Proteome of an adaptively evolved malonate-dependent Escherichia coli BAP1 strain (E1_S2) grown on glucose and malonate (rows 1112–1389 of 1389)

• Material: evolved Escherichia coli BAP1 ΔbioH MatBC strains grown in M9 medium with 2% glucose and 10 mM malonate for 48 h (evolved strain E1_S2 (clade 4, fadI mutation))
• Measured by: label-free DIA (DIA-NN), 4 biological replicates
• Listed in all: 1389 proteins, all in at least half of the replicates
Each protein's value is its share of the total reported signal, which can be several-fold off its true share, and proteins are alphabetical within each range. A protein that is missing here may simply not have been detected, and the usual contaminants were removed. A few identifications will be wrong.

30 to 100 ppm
gene	accession	protein_name
aspA	P0AC38	Aspartate ammonia-lyase
astD	P76217	N-succinylglutamate 5-semialdehyde dehydrogenase
cbpA	P36659	Curved DNA-binding protein
cirA	P17315	Colicin I receptor
djlA	P31680	Co-chaperone protein DjlA
dnaA	P03004	Chromosomal replication initiator protein DnaA
eco	P23827	Ecotin
fdhF	P07658	Formate dehydrogenase H
fnr	P0A9E5	Fumarate and nitrate reduction regulatory protein
gcvH	P0A6T9	Glycine cleavage system H protein
glcB	P37330	Malate synthase G
gnsA	P0AC92	Protein GnsA
gpt	P0A9M5	Xanthine-guanine phosphoribosyltransferase
gsk	P0AEW6	Guanosine-inosine kinase
hisM	P0AEU3	Histidine/lysine/arginine/ornithine transport system permease protein HisM
hsdM	P08957	Type I restriction enzyme EcoKI methylase subunit
hybC	P0ACE0	Hydrogenase-2 large chain
iadA	P39377	Isoaspartyl dipeptidase
lolC	P0ADC3	Lipoprotein-releasing system transmembrane protein LolC
manB	P24175	Phosphomannomutase
mdoD	P40120	Glucans biosynthesis protein D
minC	P18196	Septum site-determining protein MinC
mukF	P60293	Chromosome partition protein MukF
murI	P22634	Glutamate racemase
narP	P31802	Nitrate/nitrite response regulator protein NarP
nuoK	P0AFE4	NADH-quinone oxidoreductase subunit K
pdhR	P0ACL9	Pyruvate dehydrogenase complex repressor
pitA	P0AFJ7	Low-affinity inorganic phosphate transporter PitA
potA	P69874	Spermidine/putrescine import ATP-binding protein PotA
prkB	P0AEX5	Probable phosphoribulokinase
purN	P08179	Phosphoribosylglycinamide formyltransferase
pxpB	P0AAV4	5-oxoprolinase subunit B
queE	P64554	7-carboxy-7-deazaguanine synthase
queF	Q46920	NADPH-dependent 7-cyano-7-deazaguanine reductase
rcsF	P69411	Outer membrane lipoprotein RcsF
ribA	P0A7I7	GTP cyclohydrolase-2
rimO	P0AEI4	Ribosomal protein uS12 methylthiotransferase RimO
rlmJ	P37634	Ribosomal RNA large subunit methyltransferase J
rlmL	P75864	Ribosomal RNA large subunit methyltransferase K/L
rof	P0AFW8	Protein rof
rpmF	P0A7N4	Large ribosomal subunit protein bL32
rpoN	P24255	RNA polymerase sigma-54 factor
sbcB	P04995	Exodeoxyribonuclease I
sdhD	P0AC44	Succinate dehydrogenase hydrophobic membrane anchor subunit
tsaD	P05852	tRNA N6-adenosine threonylcarbamoyltransferase
ubiH	P25534	2-octaprenyl-6-methoxyphenol hydroxylase
xerD	P0A8P8	Tyrosine recombinase XerD
yajO	P77735	1-deoxyxylulose-5-phosphate synthase YajO
ybeD	P0A8J4	UPF0250 protein YbeD
yegP	P76402	UPF0339 protein YegP
yfbR	P76491	5'-deoxynucleotidase YfbR
yfcL	P64540	Uncharacterized protein YfcL
yggS	P67080	Pyridoxal phosphate homeostasis protein
yibL	P0ADK8	Uncharacterized protein YibL
yjeI	P0AF70	Uncharacterized protein YjeI
zapB	P0AF36	Cell division protein ZapB

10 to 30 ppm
gene_name	protein_id	protein
adiC	P60061	Arginine/agmatine antiporter
ampE	P0AE14	Protein AmpE
ansA	P0A962	L-asparaginase 1
appC	P26459	Cytochrome bd-II ubiquinol oxidase subunit 1
arcB	P0AEC3	Aerobic respiration control sensor protein ArcB
arnT	P76473	Undecaprenyl phosphate-alpha-4-amino-4-deoxy-L-arabinose arabinosyl transferase
astB	P76216	N-succinylarginine dihydrolase
bepA	P66948	Beta-barrel assembly-enhancing protease
bhsA	P0AB40	Multiple stress resistance protein BhsA
bioD2	P0A6E9	ATP-dependent dethiobiotin synthetase BioD 2
btuR	P0A9H5	Corrinoid adenosyltransferase
cdh	P06282	CDP-diacylglycerol pyrophosphatase
cfa	P0A9H7	Cyclopropane-fatty-acyl-phospholipid synthase
clsA	P0A6H8	Cardiolipin synthase A
coaA	P0A6I3	Pantothenate kinase
crl	P24251	Sigma factor-binding protein Crl
csdA	Q46925	Cysteine desulfurase CsdA
cycA	P0AAE0	D-serine/D-alanine/glycine transporter
dmlA	P76251	D-malate dehydrogenase [decarboxylating]
dppC	P0AEG1	Dipeptide transport system permease protein DppC
dtd	P0A6M4	D-aminoacyl-tRNA deacylase
efeB	P31545	Deferrochelatase
entC	P0AEJ2	Isochorismate synthase EntC
fabR	P0ACU5	HTH-type transcriptional repressor FabR
fadA	P21151	3-ketoacyl-CoA thiolase FadA
fadE	Q47146	Acyl-coenzyme A dehydrogenase
fadH	P42593	2,4-dienoyl-CoA reductase [(2E)-enoyl-CoA-producing]
fepB	P0AEL6	Ferric enterobactin-binding periplasmic protein FepB
folA	P0ABQ4	Dihydrofolate reductase
ftsN	P29131	Cell division protein FtsN
ftsX	P0AC30	Cell division protein FtsX
fucI	P69922	L-fucose isomerase
glgX	P15067	Glycogen debranching enzyme
glnP	P0AEQ6	Glutamine transport system permease protein GlnP
glpX	P0A9C9	Fructose-1,6-bisphosphatase 1 class 2
glsA1	P77454	Glutaminase 1
gppA	P25552	Guanosine-5'-triphosphate,3'-diphosphate pyrophosphatase
hdfR	P0A8R9	HTH-type transcriptional regulator HdfR
hemA	P0A6X1	Glutamyl-tRNA reductase
hemG	P0ACB4	Protoporphyrinogen IX dehydrogenase [quinone]
hipA	P23874	Serine/threonine-protein kinase toxin HipA
hycI	P0AEV9	Hydrogenase 3 maturation protease
iscR	P0AGK8	HTH-type transcriptional regulator IscR
ispF	P62617	2-C-methyl-D-erythritol 2,4-cyclodiphosphate synthase
ivy	P0AD59	Inhibitor of vertebrate lysozyme
katE	P21179	Catalase HPII
kdgK	P37647	2-dehydro-3-deoxygluconokinase
kdsC	P0ABZ4	3-deoxy-D-manno-octulosonate 8-phosphate phosphatase KdsC
ligA	P15042	DNA ligase
lipA	P60716	Lipoyl synthase
lolE	P75958	Lipoprotein-releasing system transmembrane protein LolE
lplA	P32099	Lipoate-protein ligase A
lptG	P0ADC6	Lipopolysaccharide export system permease protein LptG
lpxB	P10441	Lipid-A-disaccharide synthase
malF	P02916	Maltose/maltodextrin transport system permease protein MalF
malZ	P21517	Maltodextrin glucosidase
mazG	P0AEY3	Nucleoside triphosphate pyrophosphohydrolase
metR	P0A9F9	HTH-type transcriptional regulator MetR
mlaB	P64602	Intermembrane phospholipid transport system binding protein MlaB
mobA	P32173	Molybdenum cofactor guanylyltransferase
moeB	P12282	Molybdopterin-synthase adenylyltransferase
mrr	P24202	Type IV methyl-directed restriction enzyme EcoKMrr
mscL	P0A742	Large-conductance mechanosensitive channel
mtfA	P76346	Mlc titration factor A
mutL	P23367	DNA mismatch repair protein MutL
nac	Q47005	Nitrogen assimilation regulatory protein nac
nagB	P0A759	Glucosamine-6-phosphate deaminase
nhaB	P0AFA7	Na(+)/H(+) antiporter NhaB
nrdE	P39452	Ribonucleoside-diphosphate reductase 2 subunit alpha
nrdF	P37146	Ribonucleoside-diphosphate reductase 2 subunit beta
nrdR	P0A8D0	Transcriptional repressor NrdR
nsrR	P0AF63	HTH-type transcriptional repressor NsrR
nudF	Q93K97	ADP-ribose pyrophosphatase
nudJ	P0AEI6	Phosphatase NudJ
oppB	P0AFH2	Oligopeptide transport system permease protein OppB
otsA	P31677	Trehalose-6-phosphate synthase
parE	P20083	DNA topoisomerase 4 subunit B
pdxK	P40191	Pyridoxine/pyridoxal/pyridoxamine kinase
pdxY	P77150	Pyridoxal kinase PdxY
pgsA	P0ABF8	CDP-diacylglycerol--glycerol-3-phosphate 3-phosphatidyltransferase
plsC	P26647	1-acyl-sn-glycerol-3-phosphate acyltransferase
pncC	P0A6G3	Nicotinamide-nucleotide amidohydrolase PncC
pqiB	P43671	Intermembrane transport protein PqiB
pqiC	P0AB10	Intermembrane transport lipoprotein PqiC
pspC	P0AFN2	Phage shock protein C
pstS	P0AG82	Phosphate-binding protein PstS
ptsP	P37177	Phosphoenolpyruvate-dependent phosphotransferase system
qmcA	P0AA53	Protein QmcA
qseB	P52076	Transcriptional regulatory protein QseB
rarA	P0AAZ4	Replication-associated recombination protein A
recC	P07648	RecBCD enzyme subunit RecC
rffH	P61887	Glucose-1-phosphate thymidylyltransferase 2
rhlE	P25888	ATP-dependent RNA helicase RhlE
rlmA	P36999	23S rRNA (guanine(745)-N(1))-methyltransferase
rlmE	P0C0R7	Ribosomal RNA large subunit methyltransferase E
rlmN	P36979	Dual-specificity RNA methyltransferase RlmN
rlpA	P10100	Endolytic peptidoglycan transglycosylase RlpA
rluC	P0AA39	Ribosomal large subunit pseudouridine synthase C
rluF	P32684	Dual-specificity RNA pseudouridine synthase RluF
rmf	P0AFW2	Ribosome modulation factor
rnt	P30014	Ribonuclease T
rseP	P0AEH1	Regulator of sigma-E protease RseP
rsgA	P39286	Small ribosomal subunit biogenesis GTPase RsgA
rutA	P75898	Pyrimidine monooxygenase RutA
rutB	P75897	Ureidoacrylate amidohydrolase RutB
sbp	P0AG78	Sulfate-binding protein
sdhC	P69054	Succinate dehydrogenase cytochrome b556 subunit
slt	P0AGC3	Soluble lytic murein transglycosylase
surE	P0A840	5'/3'-nucleotidase SurE
tdk	P23331	Thymidine kinase
tolC	P02930	Outer membrane protein TolC
trkA	P0AGI8	Trk system potassium uptake protein TrkA
truB	P60340	tRNA pseudouridine synthase B
ubiB	P0A6A0	Probable protein kinase UbiB
ubiJ	P0ADP7	Ubiquinone biosynthesis accessory factor UbiJ
uppP	P60932	Undecaprenyl-diphosphatase
uvrD	P03018	DNA helicase II
waaF	P37692	Lipopolysaccharide heptosyltransferase 2
yahJ	P77554	Uncharacterized protein YahJ
ybeM	P39874	
ybeY	P0A898	Endoribonuclease YbeY
ybiV	P75792	Sugar phosphatase YbiV
ycbB	P22525	Probable L,D-transpeptidase YcbB
yceD	P0AB28	Large ribosomal RNA subunit accumulation protein YceD
yciW	P76035	Uncharacterized protein YciW
ycjX	P76046	Ras-like GTPase YcjX
yeaO	P76243	Uncharacterized protein YeaO
yebE	P33218	Inner membrane protein YebE
yegD	P36928	Uncharacterized chaperone protein YegD
yegU	P76418	Uncharacterized protein YegU
yehS	P33355	Uncharacterized protein YehS
yejM	P0AD27	Inner membrane protein YejM
yfaY	P77808	NMN amidohydrolase-like protein YfaY
yfcD	P65556	Uncharacterized Nudix hydrolase YfcD
yfcF	P77544	Glutathione S-transferase YfcF
yffB	P24178	Protein YffB
yggE	P0ADS6	Uncharacterized protein YggE
yggN	P0ADS9	Uncharacterized protein YggN
yghW	P64574	Uncharacterized protein YghW
ygiB	P0ADT2	UPF0441 protein YgiB
ygiM	P0ADT8	Uncharacterized protein YgiM
yhaJ	P67660	Probable HTH-type transcriptional regulator YhaJ
yheS	P63389	Probable ATP-binding protein YheS
yjbD	P32685	Uncharacterized protein YjbD
yjgM	P39337	Uncharacterized N-acetyltransferase YjgM
yqgF	P0A8I1	Putative pre-16S rRNA nuclease
yqjH	Q46871	NADPH-dependent ferric-chelate reductase
ytfB	P39310	Cell division protein YtfB

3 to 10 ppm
symbol	protein_id	description
abgA	P77357	p-aminobenzoyl-glutamate hydrolase subunit A
adhP	P39451	Alcohol dehydrogenase, propanol-preferring
amtB	P69681	Ammonium transporter AmtB
csdE	P0AGF2	Sulfur acceptor protein CsdE
cusF	P77214	Cation efflux system protein CusF
cutC	P67826	PF03932 family protein CutC
dadX	P29012	Alanine racemase, catabolic
ddpA	P76128	Probable D,D-dipeptide-binding periplasmic protein DdpA
dedD	P09549	Cell division protein DedD
dkgB	P30863	Methylglyoxal reductase DkgB
dsdA	P00926	D-serine dehydratase
entH	P0A8Y8	Proofreading thioesterase EntH
eutL	P76541	Bacterial microcompartment shell protein EutL
exbD	P0ABV2	Biopolymer transport protein ExbD
fes	P13039	Iron(III) enterobactin esterase
fic	P20605	Probable protein adenylyltransferase Fic
gatY	P0C8J6	D-tagatose-1,6-bisphosphate aldolase subunit GatY
glpR	P0ACL0	Glycerol-3-phosphate regulon repressor
gmhB	P63228	D-glycero-beta-D-manno-heptose-1,7-bisphosphate 7-phosphatase
gutQ	P17115	Arabinose 5-phosphate isomerase GutQ
iclR	P16528	Transcriptional repressor IclR
kefG	P0A756	Glutathione-regulated potassium-efflux system ancillary protein KefG
lipB	P60720	Octanoyltransferase
livK	P04816	Leucine-specific-binding protein
mdtE	P37636	Multidrug resistance protein MdtE
miaA	P16384	tRNA dimethylallyltransferase
miaB	P0AEI1	tRNA-2-methylthio-N(6)-dimethylallyladenosine synthase
moaC	P0A738	Cyclic pyranopterin monophosphate synthase
mraZ	P22186	Transcriptional regulator MraZ
mutS	P23909	DNA mismatch repair protein MutS
nei	P50465	Endonuclease 8
nudC	P32664	NAD-capped RNA hydrolase NudC
nudI	P52006	Nucleoside triphosphatase NudI
panD	P0A790	Aspartate 1-decarboxylase
patD	P77674	Gamma-aminobutyraldehyde dehydrogenase
potG	P31134	Putrescine transport ATP-binding protein PotG
ppiC	P0A9L5	Peptidyl-prolyl cis-trans isomerase C
pstB	P0AAH0	Phosphate import ATP-binding protein PstB
ptrA	P05458	Protease 3
putP	P07117	Sodium/proline symporter
ravA	P31473	Regulatory ATPase RavA
rimM	P0A7X6	Ribosome maturation factor RimM
rna	P21338	Ribonuclease I
rnpA	P0A7Y8	Ribonuclease P protein component
rpoS	P13445	RNA polymerase sigma factor RpoS
rutC	P0AFQ5	3-aminoacrylate deaminase RutC
sodC	P0AGD1	Superoxide dismutase [Cu-Zn]
tauA	Q47537	Taurine-binding periplasmic protein
tcdA	Q46927	tRNA threonylcarbamoyladenosine dehydratase
trmH	P0AGJ2	tRNA (guanosine(18)-2'-O)-methyltransferase
tusB	P45530	Protein TusB
waaA	P0AC75	3-deoxy-D-manno-octulosonic acid transferase
ycbZ	P75867	Putative Lon protease homolog
yccF	P0AB12	Inner membrane protein YccF
yciN	P0AB61	Protein YciN
ydhQ	P77552	Protein YdhQ
yeiE	P0ACR4	Uncharacterized HTH-type transcriptional regulator YeiE
yejL	P0AD24	UPF0352 protein YejL
yibD	P11290	Uncharacterized glycosyltransferase YibD
yjdN	P16681	Protein YjdN
yjgR	P39342	Uncharacterized protein YjgR
zur	P0AC51	Zinc uptake regulation protein

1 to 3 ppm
gene	accession	description
cobT	P36562	Nicotinate-nucleotide--dimethylbenzimidazole phosphoribosyltransferase
lptC	P0ADV9	Lipopolysaccharide export system protein LptC
pmrD	P37590	Signal transduction protein PmrD
potF	P31133	Putrescine-binding periplasmic protein PotF
putA	P09546	Bifunctional protein PutA
speG	P0A951	Spermidine N(1)-acetyltransferase
yebG	P0ACY9	Uncharacterized protein YebG
yhdZ	P45769	Uncharacterized amino-acid ABC transporter ATP-binding protein YhdZ
yjbQ	P0AF48	UPF0047 protein YjbQ
ypfJ	P64429	Uncharacterized protein YpfJ

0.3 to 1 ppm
symbol	protein_id	protein
gntR	P0ACP5	HTH-type transcriptional regulator GntR
yhhA	P0ADX7	Uncharacterized protein YhhA